Title: Fatty acids, bile acids and oxylipins in human blood plasma from euploid controls

EDTA plasma from people without Down syndrome, who were controls in a cohort study of trisomy 21, was extracted with cold methanol. Lipophilic small molecules, including free fatty acids, bile acids, lysophosphatidic acids and oxylipins, were measured by reversed-phase LC-MS in negative ion mode.

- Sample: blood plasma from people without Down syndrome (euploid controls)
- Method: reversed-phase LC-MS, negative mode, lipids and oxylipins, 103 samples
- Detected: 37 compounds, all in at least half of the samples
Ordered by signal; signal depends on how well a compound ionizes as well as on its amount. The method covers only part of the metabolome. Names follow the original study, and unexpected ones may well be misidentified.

1. FA 18:1
2. Palmitic acid
3. Linoleic acid
4. Stearic acid
5. FA 16:1
6. FA 18:3
7. Eicosatetraenoic acid
8. Docosahexaenoic acid
9. Glycochenodeoxycholic acid
10. FA 24:1
11. Dihomo-gamma-linolenic acid
12. Deoxycholic acid [seen in 96 of 103]
13. Chenodeoxycholic acid [seen in 99 of 103]
14. Eicosapentaenoic acid
15. Glycocholic acid
16. Taurochenodeoxycholic acid
17. Taurodeoxycholic acid [seen in 102 of 103]
18. LPA 18:2
19. Ursodeoxycholic acid [seen in 101 of 103]
20. 12,13-DiHOME
21. Stearidonic acid
22. Cholic acid
23. Taurocholic acid
24. Prostaglandin A3 or Prostaglandin B3
25. LPA 20:4
26. Dodecanedioic acid
27. Taurolithocholic acid
28. LPA 16:0
29. LPA
30. LPI [seen in 65 of 103]
31. 11-HETE
32. Tauroursodeoxycholic acid [seen in 97 of 103]
33. 12-HETE
34. Prostaglandin A2 or Prostaglandin B2 or Prostaglandin J2 [seen in 92 of 103]
35. 5-HETE [seen in 102 of 103]
36. 15(S)-HETE [seen in 86 of 103]
37. LPA 16:1 [seen in 73 of 103]

Oleic, palmitic, linoleic and stearic acids dominate, as expected for circulating non-esterified fatty acids. Among bile acids, glycine-conjugated chenodeoxycholic acid is the most prominent, while eicosanoids such as the HETEs are detected only at trace signal.